Daphnia magna APZ42_024151 DnaJ homolog subfamily C member 2

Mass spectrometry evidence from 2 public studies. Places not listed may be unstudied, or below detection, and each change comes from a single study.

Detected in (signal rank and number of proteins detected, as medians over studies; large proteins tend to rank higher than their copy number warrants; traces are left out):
- gut | no. 1500 of 5000 (1 study)
- whole organism | no. 1200 of 2300 (1 study)
- whole body | no. 1800 of 4400 (1 study)